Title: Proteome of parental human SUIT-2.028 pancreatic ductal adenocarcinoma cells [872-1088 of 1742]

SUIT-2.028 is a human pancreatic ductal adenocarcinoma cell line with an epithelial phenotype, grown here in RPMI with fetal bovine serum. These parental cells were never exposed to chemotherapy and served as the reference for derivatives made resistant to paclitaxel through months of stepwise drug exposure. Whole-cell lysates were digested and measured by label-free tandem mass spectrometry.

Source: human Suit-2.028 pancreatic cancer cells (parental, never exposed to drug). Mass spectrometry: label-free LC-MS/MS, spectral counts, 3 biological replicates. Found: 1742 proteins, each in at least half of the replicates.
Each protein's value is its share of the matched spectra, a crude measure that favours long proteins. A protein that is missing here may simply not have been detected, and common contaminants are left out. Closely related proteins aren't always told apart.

Symbol	Accession	Protein name	Abundance (%)	Found in
RO60	P10155	RNA-binding protein RO60	0.027	3/3
ACP1	P24666	Low molecular weight phosphotyrosine protein phosphatase	0.027	3/3
RPL23A	P62750	Large ribosomal subunit protein uL23	0.027	3/3
ISYNA1	Q9NPH2	Inositol-3-phosphate synthase 1	0.027	3/3
RRP12	Q5JTH9	RRP12-like protein	0.027	3/3
DCTN1	Q14203	Dynactin subunit 1	0.027	3/3
ENOPH1	Q9UHY7	Enolase-phosphatase E1	0.027	3/3
ANXA7	P20073	Annexin A7	0.027	3/3
FIP1L1	Q6UN15	Pre-mRNA 3'-end-processing factor FIP1	0.027	3/3
ARF6	P62330	ADP-ribosylation factor 6	0.027	3/3
HMGA2	P52926	High mobility group protein HMGI-C	0.027	3/3
NUDCD1	Q96RS6	NudC domain-containing protein 1	0.027	3/3
CMPK1	P30085	UMP-CMP kinase	0.027	3/3
RCC2	Q9P258	Protein RCC2	0.027	3/3
ACBD3	Q9H3P7	Golgi resident protein GCP60	0.027	3/3
ARPC1B	O15143	Actin-related protein 2/3 complex subunit 1B	0.027	3/3
GTPBP4	Q9BZE4	GTP-binding protein 4	0.027	3/3
CEACAM6	P40199	Cell adhesion molecule CEACAM6	0.027	3/3
PRPF40A	O75400	Pre-mRNA-processing factor 40 homolog A	0.027	3/3
DNTTIP2	Q5QJE6	Deoxynucleotidyltransferase terminal-interacting protein 2	0.027	3/3
NIBAN1	Q9BZQ8	Protein Niban 1	0.027	3/3
TXNDC5	Q8NBS9	Thioredoxin domain-containing protein 5	0.027	3/3
BAZ1B	Q9UIG0	Tyrosine-protein kinase BAZ1B	0.027	3/3
IGF2BP2	Q9Y6M1	Insulin-like growth factor 2 mRNA-binding protein 2	0.027	3/3
ENO2	P09104	Gamma-enolase	0.027	3/3
MTA1	Q13330	Metastasis-associated protein MTA1	0.027	3/3
ELP1	O95163	Elongator complex protein 1	0.027	3/3
CNN3	Q15417	Calponin-3	0.027	3/3
PDS5B	Q9NTI5	Sister chromatid cohesion protein PDS5 homolog B	0.027	3/3
GSPT1	P15170	Eukaryotic peptide chain release factor GTP-binding subunit ERF3A	0.027	3/3
MRPS18B	Q9Y676	Small ribosomal subunit protein mS40	0.027	3/3
VAMP3	Q15836	Vesicle-associated membrane protein 3	0.027	3/3
PPP1R12A	O14974	Protein phosphatase 1 regulatory subunit 12A	0.027	3/3
JPT2	Q9H910	Jupiter microtubule associated homolog 2	0.027	3/3
DNAJB1	P25685	DnaJ homolog subfamily B member 1	0.027	3/3
OSBP	P22059	Oxysterol-binding protein 1	0.027	3/3
RPL10	P27635	Large ribosomal subunit protein uL16	0.027	3/3
GNPNAT1	Q96EK6	Glucosamine 6-phosphate N-acetyltransferase	0.027	3/3
CYP51A1	Q16850	Lanosterol 14-alpha demethylase	0.027	3/3
VNN1	O95497	Pantetheinase	0.026	3/3
XPNPEP1	Q9NQW7	Xaa-Pro aminopeptidase 1	0.026	3/3
NPM3	O75607	Nucleoplasmin-3	0.026	2/3
PPIB	P23284	Peptidyl-prolyl cis-trans isomerase B	0.026	2/3
CHD4	Q14839	Chromodomain-helicase-DNA-binding protein 4	0.026	2/3
RPL15	P61313	Large ribosomal subunit protein eL15	0.026	2/3
CCAR1	Q8IX12	Cell division cycle and apoptosis regulator protein 1	0.026	2/3
ATP5PD	O75947	ATP synthase peripheral stalk subunit d, mitochondrial	0.025	3/3
MAPK1	P28482	Mitogen-activated protein kinase 1	0.025	3/3
TWF2	Q6IBS0	Twinfilin-2	0.025	3/3
PSMD6	Q15008	26S proteasome non-ATPase regulatory subunit 6	0.025	3/3
NOL6	Q9H6R4	Nucleolar protein 6	0.025	3/3
MGST1	P10620	Microsomal glutathione S-transferase 1	0.025	3/3
PCNP	Q8WW12	PEST proteolytic signal-containing nuclear protein	0.025	3/3
RPL11	P62913	Large ribosomal subunit protein uL5	0.025	3/3
CDKN2AIP	Q9NXV6	CDKN2A-interacting protein	0.025	3/3
LETM1	O95202	Mitochondrial proton/calcium exchanger protein	0.025	3/3
EIF1	P41567	Eukaryotic translation initiation factor 1	0.025	3/3
TARDBP	Q13148	TAR DNA-binding protein 43	0.025	3/3
FKBP3	Q00688	Peptidyl-prolyl cis-trans isomerase FKBP3	0.025	3/3
CRKL	P46109	Crk-like protein	0.025	3/3
RTCB	Q9Y3I0	RNA-splicing ligase RtcB homolog	0.025	3/3
KPNA6	O60684	Importin subunit alpha-7	0.025	3/3
CAPN2	P17655	Calpain-2 catalytic subunit	0.025	3/3
TNPO3	Q9Y5L0	Transportin-3	0.025	3/3
CBX1	P83916	Chromobox protein homolog 1	0.025	3/3
TBCA	O75347	Tubulin-specific chaperone A	0.025	3/3
HLA-B	P01889	HLA class I histocompatibility antigen, B alpha chain	0.025	3/3
DYNLL1	P63167	Dynein light chain 1, cytoplasmic	0.025	3/3
CAVIN1	Q6NZI2	Caveolae-associated protein 1	0.025	3/3
ANP32E	Q9BTT0	Acidic leucine-rich nuclear phosphoprotein 32 family member E	0.025	3/3
GLOD4	Q9HC38	Glyoxalase domain-containing protein 4	0.025	3/3
RDX	P35241	Radixin	0.025	3/3
BUB3	O43684	Mitotic checkpoint protein BUB3	0.025	3/3
CSTF2	P33240	Cleavage stimulation factor subunit 2	0.025	3/3
ACTR2	P61160	Actin-related protein 2	0.025	3/3
ANP32A	P39687	Acidic leucine-rich nuclear phosphoprotein 32 family member A	0.025	3/3
TEX10	Q9NXF1	Testis-expressed protein 10	0.025	3/3
NHERF1	O14745	Na(+)/H(+) exchange regulatory cofactor NHE-RF1	0.025	3/3
SNX9	Q9Y5X1	Sorting nexin-9	0.025	3/3
PDAP1	Q13442	28 kDa heat- and acid-stable phosphoprotein	0.025	3/3
COPS2	P61201	COP9 signalosome complex subunit 2	0.025	3/3
TOMM70	O94826	Mitochondrial import receptor subunit TOM70	0.025	2/3
GRWD1	Q9BQ67	Glutamate-rich WD repeat-containing protein 1	0.025	3/3
RPS24	P62847	Small ribosomal subunit protein eS24	0.025	3/3
SHC1	P29353	SHC-transforming protein 1	0.025	3/3
PURA	Q00577	Transcriptional activator protein Pur-alpha	0.024	2/3
NCAPD2	Q15021	Condensin complex subunit 1	0.024	2/3
ARF3/ARF1	P61204	ADP-ribosylation factor 3	0.024	2/3
NME2	P22392	Nucleoside diphosphate kinase B	0.024	3/3
NMT1	P30419	Glycylpeptide N-tetradecanoyltransferase 1	0.024	3/3
GLG1	Q92896	Golgi apparatus protein 1	0.024	3/3
NAPA	P54920	Alpha-soluble NSF attachment protein	0.024	3/3
SNRNP40	Q96DI7	U5 small nuclear ribonucleoprotein 40 kDa protein	0.024	3/3
RPL22	P35268	Large ribosomal subunit protein eL22	0.024	3/3
PRKAR2A	P13861	cAMP-dependent protein kinase type II-alpha regulatory subunit	0.024	3/3
CHORDC1	Q9UHD1	Cysteine and histidine-rich domain-containing protein 1	0.024	3/3
MPRIP	Q6WCQ1	Myosin phosphatase Rho-interacting protein	0.024	3/3
PNPO	Q9NVS9	Pyridoxine-5'-phosphate oxidase	0.024	3/3
PLOD1	Q02809	Procollagen-lysine,2-oxoglutarate 5-dioxygenase 1	0.024	3/3
TUBA1A	Q71U36	Tubulin alpha-1A chain	0.024	3/3
CTSB	P07858	Cathepsin B	0.024	3/3
SUCLG1	P53597	Succinate--CoA ligase [ADP/GDP-forming] subunit alpha, mitochondrial	0.024	3/3
CDC42	P60953	Cell division control protein 42 homolog	0.023	3/3
PRKCA	P17252	Protein kinase C alpha type	0.023	3/3
NUP133	Q8WUM0	Nuclear pore complex protein Nup133	0.023	3/3
TBRG4	Q969Z0	FAST kinase domain-containing protein 4	0.023	3/3
ARHGAP18	Q8N392	Rho GTPase-activating protein 18	0.023	3/3
GSTO1	P78417	Glutathione S-transferase omega-1	0.023	3/3
TRA2A	Q13595	Transformer-2 protein homolog alpha	0.023	3/3
EBNA1BP2	Q99848	Probable rRNA-processing protein EBP2	0.023	3/3
VASP	P50552	Vasodilator-stimulated phosphoprotein	0.023	3/3
FAM98B	Q52LJ0	Protein FAM98B	0.023	3/3
MRPL44	Q9H9J2	Large ribosomal subunit protein mL44	0.023	3/3
CHMP4B	Q9H444	Charged multivesicular body protein 4b	0.023	3/3
BAX	Q07812	Apoptosis regulator BAX	0.023	3/3
SNW1	Q13573	SNW domain-containing protein 1	0.023	3/3
API5	Q9BZZ5	Apoptosis inhibitor 5	0.023	2/3
LRRC47	Q8N1G4	Leucine-rich repeat-containing protein 47	0.023	3/3
UTP14A	Q9BVJ6	U3 small nucleolar RNA-associated protein 14 homolog A	0.023	3/3
HCFC1	P51610	Host cell factor 1	0.023	3/3
SARS1	P49591	Serine--tRNA ligase, cytoplasmic	0.023	3/3
GSR	P00390	Glutathione reductase, mitochondrial	0.023	3/3
RBBP4	Q09028	Histone-binding protein RBBP4	0.023	3/3
PABPC4	Q13310	Polyadenylate-binding protein 4	0.023	3/3
LRBA	P50851	Lipopolysaccharide-responsive and beige-like anchor protein	0.023	3/3
ETFB	P38117	Electron transfer flavoprotein subunit beta	0.023	3/3
FKBP8	Q14318	Peptidyl-prolyl cis-trans isomerase FKBP8	0.023	3/3
UBE2D3/UBE2D2	P61077	Ubiquitin-conjugating enzyme E2 D3	0.023	2/3
ATG3	Q9NT62	Ubiquitin-like-conjugating enzyme ATG3	0.023	3/3
RBM28	Q9NW13	RNA-binding protein 28	0.023	3/3
UBQLN2	Q9UHD9	Ubiquilin-2	0.023	3/3
DCXR	Q7Z4W1	L-xylulose reductase	0.023	3/3
EMD	P50402	Emerin	0.023	3/3
BZW2	Q9Y6E2	eIF5-mimic protein 1	0.023	3/3
YARS2	Q9Y2Z4	Tyrosine--tRNA ligase, mitochondrial	0.022	2/3
RPS15	P62841	Small ribosomal subunit protein uS19	0.022	2/3
CAMK2D	Q13557	Calcium/calmodulin-dependent protein kinase type II subunit delta	0.022	2/3
NBN	O60934	Nibrin	0.022	2/3
NDUFA9	Q16795	NADH dehydrogenase [ubiquinone] 1 alpha subcomplex subunit 9, mitochondrial	0.022	2/3
EDC4	Q6P2E9	Enhancer of mRNA-decapping protein 4	0.022	2/3
RECQL	P46063	ATP-dependent DNA helicase Q1	0.022	3/3
RBM39	Q14498	RNA-binding protein 39	0.022	3/3
DYNC1LI2	O43237	Cytoplasmic dynein 1 light intermediate chain 2	0.022	3/3
KLC1	Q07866	Kinesin light chain 1	0.022	3/3
BAG6	P46379	Large proline-rich protein BAG6	0.022	3/3
NUP50	Q9UKX7	Nuclear pore complex protein Nup50	0.022	3/3
EEA1	Q15075	Early endosome antigen 1	0.022	3/3
ECH1	Q13011	Delta(3,5)-Delta(2,4)-dienoyl-CoA isomerase, mitochondrial	0.022	3/3
HINT1	P49773	Adenosine 5'-monophosphoramidase HINT1	0.022	3/3
NCBP1	Q09161	Nuclear cap-binding protein subunit 1	0.022	3/3
PTCD3	Q96EY7	Small ribosomal subunit protein mS39	0.022	3/3
NUP205	Q92621	Nuclear pore complex protein Nup205	0.022	3/3
FTH1	P02794	Ferritin heavy chain	0.022	3/3
TXNDC12	O95881	Thioredoxin domain-containing protein 12	0.022	3/3
INPP4B	O15327	Inositol polyphosphate 4-phosphatase type II	0.022	3/3
RAD21	O60216	Double-strand-break repair protein rad21 homolog	0.022	3/3
SF1	Q15637	Splicing factor 1	0.022	3/3
CPT2	P23786	Carnitine O-palmitoyltransferase 2, mitochondrial	0.022	3/3
ANLN	Q9NQW6	Anillin	0.022	3/3
PTDSS2	Q9BVG9	Phosphatidylserine synthase 2	0.022	3/3
ITGAV	P06756	Integrin alpha-V	0.022	2/3
ACOT9	Q9Y305	Acyl-coenzyme A thioesterase 9, mitochondrial	0.021	3/3
RANGAP1	P46060	Ran GTPase-activating protein 1	0.021	3/3
PPP1R14B	Q96C90	Protein phosphatase 1 regulatory subunit 14B	0.021	3/3
STAT1	P42224	Signal transducer and activator of transcription 1-alpha/beta	0.021	3/3
CCDC6	Q16204	Coiled-coil domain-containing protein 6	0.021	3/3
ABHD10	Q9NUJ1	Palmitoyl-protein thioesterase ABHD10, mitochondrial	0.021	3/3
NACA	E9PAV3	Nascent polypeptide-associated complex subunit alpha, muscle-specific form	0.021	3/3
RBBP7	Q16576	Histone-binding protein RBBP7	0.021	3/3
IPO8	O15397	Importin-8	0.021	3/3
ATP5PB	P24539	ATP synthase peripheral stalk subunit b, mitochondrial	0.021	3/3
MTREX	P42285	Exosome RNA helicase MTR4	0.021	3/3
TGM2	P21980	Protein-glutamine gamma-glutamyltransferase 2	0.021	3/3
SFXN1	Q9H9B4	Sideroflexin-1	0.021	3/3
TIMM50	Q3ZCQ8	Mitochondrial import inner membrane translocase subunit TIM50	0.021	3/3
DHX16	O60231	Pre-mRNA-splicing factor ATP-dependent RNA helicase DHX16	0.021	3/3
CNDP2	Q96KP4	Cytosolic non-specific dipeptidase	0.021	3/3
PSMA3	P25788	Proteasome subunit alpha type-3	0.021	3/3
EIF4H	Q15056	Eukaryotic translation initiation factor 4H	0.021	3/3
YTHDF3	Q7Z739	YTH domain-containing family protein 3	0.021	3/3
NPLOC4	Q8TAT6	Nuclear protein localization protein 4 homolog	0.021	3/3
VAPB	O95292	Vesicle-associated membrane protein-associated protein B/C	0.021	3/3
NHP2	Q9NX24	H/ACA ribonucleoprotein complex subunit 2	0.021	3/3
LUC7L2	Q9Y383	Putative RNA-binding protein Luc7-like 2	0.021	3/3
ARL3	P36405	ADP-ribosylation factor-like protein 3	0.021	3/3
RTKN	Q9BST9	Rhotekin	0.021	3/3
YY1	P25490	Transcriptional repressor protein YY1	0.021	3/3
DDX39A	O00148	ATP-dependent RNA helicase DDX39A	0.021	3/3
NELFA	Q9H3P2	Negative elongation factor A	0.021	3/3
RTRAF	Q9Y224	RNA transcription, translation and transport factor protein	0.021	3/3
DNPEP	Q9ULA0	Aspartyl aminopeptidase	0.021	3/3
SFXN3	Q9BWM7	Sideroflexin-3	0.021	3/3
HMGB3	O15347	High mobility group protein B3	0.021	3/3
ZFR	Q96KR1	Zinc finger RNA-binding protein	0.021	3/3
PYCR2	Q96C36	Pyrroline-5-carboxylate reductase 2	0.021	3/3
RPL27A	P46776	Large ribosomal subunit protein uL15	0.021	3/3
QTRT1	Q9BXR0	Queuine tRNA-ribosyltransferase catalytic subunit 1	0.021	3/3
MT2A	P02795	Metallothionein-2	0.021	3/3
CAPN1	P07384	Calpain-1 catalytic subunit	0.021	3/3
RHOG	P84095	Rho-related GTP-binding protein RhoG	0.021	3/3
NCAPG	Q9BPX3	Condensin complex subunit 3	0.02	2/3
HEBP1	Q9NRV9	Heme-binding protein 1	0.02	2/3
SMARCA1	P28370	SWI/SNF-related matrix-associated actin-dependent regulator of chromatin subfamily A member 1	0.02	2/3
TMSB4X	P62328	Thymosin beta-4	0.02	2/3
TPD52	P55327	Tumor protein D52	0.02	2/3
DNAJA2	O60884	DnaJ homolog subfamily A member 2	0.02	3/3
SCRN1	Q12765	Secernin-1	0.02	3/3
PAFAH1B2	P68402	Platelet-activating factor acetylhydrolase IB subunit alpha2	0.02	3/3
PWP2	Q15269	Periodic tryptophan protein 2 homolog	0.02	3/3
COMT	P21964	Catechol O-methyltransferase	0.02	3/3
ZPR1	O75312	Zinc finger protein ZPR1	0.02	3/3
PAPOLA	P51003	Poly(A) polymerase alpha	0.02	3/3
SNX6	Q9UNH7	Sorting nexin-6	0.02	3/3
PSPC1	Q8WXF1	Paraspeckle component 1	0.02	3/3
MTHFD2	P13995	Bifunctional methylenetetrahydrofolate dehydrogenase/cyclohydrolase, mitochondrial	0.02	3/3
ACTR3	P61158	Actin-related protein 3	0.02	3/3
NUDT21	O43809	Cleavage and polyadenylation specificity factor subunit 5	0.02	3/3